**Wdfy3 WD repeat and FYVE domain-containing protein 3, Rattus norvegicus**

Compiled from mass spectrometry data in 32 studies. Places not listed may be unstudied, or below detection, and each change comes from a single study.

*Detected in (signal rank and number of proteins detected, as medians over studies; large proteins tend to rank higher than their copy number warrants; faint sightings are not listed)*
  neurointermediate lobe of pituitary [#880 of 7400 (2 studies, 660 to 1100)]
  hippocampus [#1300 of 4800 (7 studies, 810 to 3300)]
  medial prefrontal cortex [#1400 of 4500 (1 study)]
  brain [#1700 of 5700 (2 studies, 1400 to 1900)]
  spinal cord [#1800 of 6700 (2 studies, 990 to 2600)]
  frontal cortex [#1700 of 5800 (2 studies, 440 to 3000)]
  cerebellar white matter [#1700 of 4900 (1 study)]
  cerebellum molecular layer [#1800 of 5100 (1 study)]
  nucleus accumbens [#2000 of 5900 (2 studies, 870 to 3100)]
  kidney [#2600 of 7600 (2 studies, 2300 to 2800)]
  NR8383 cells [#2300 of 6000 (1 study)]
  medial amygdala [#2100 of 4500 (1 study)]
  trigeminal ganglion [#2300 of 4800 (1 study)]
  cortical neurons [#2400 of 4700 (1 study)]
  INS-1E cells [#3600 of 10000 (1 study)]
  cardiomyocytes [#2700 of 5500 (1 study)]
  neocortex [#2100 of 3300 (1 study)]
  cerebral cortex [#2300 of 3900 (1 study)]
  kidney tubules [#3300 of 5900 (1 study)]
  primitive heart tube [#4200 of 7100 (1 study)]
  glomerulus [#4000 of 6200 (1 study)]
  heart primordium [#4500 of 7200 (1 study)]
  bone marrow mesenchymal stromal cells [#4800 of 7300 (1 study)]

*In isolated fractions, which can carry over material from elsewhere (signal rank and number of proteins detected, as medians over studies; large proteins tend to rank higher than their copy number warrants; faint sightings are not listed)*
  frontal cortex, synaptosomes [#420 of 6700 (1 study)]
  brain, synaptic vesicles [#910 of 3200 (1 study)]
  L6 myoblasts, membranes [#1400 of 6200 (1 study)]
  INS-1E cells, cytoplasm [#1900 of 6800 (1 study)]

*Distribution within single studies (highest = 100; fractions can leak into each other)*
  fractions of INS-1E cells: cytoplasm 100, whole 45, nucleus 11, membranes 11

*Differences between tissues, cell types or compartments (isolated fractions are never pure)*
  synaptic vesicle fraction vs synaptosome fraction, in Rattus norvegicus brain: 2.3-fold higher (n=3)
  cytoplasm vs total lysate, in Rattus norvegicus INS-1E cells: 1.8-fold higher (n=3)
  membrane fraction vs total lysate, in Rattus norvegicus INS-1E cells: 4.9-fold lower (n=3)
  nucleus vs total lysate, in Rattus norvegicus INS-1E cells: 4.1-fold lower (n=3)

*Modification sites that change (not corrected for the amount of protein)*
  S1940 phosphorylation (A0A0G2K9M4): DNP vs untreated, in differentiated rat L6 myotubes: 1.9-fold higher (n=4)
  S1940 phosphorylation (A0A0G2K9M4): aripiprazole vs untreated, in differentiated rat L6 myotubes: 2.8-fold higher (n=4)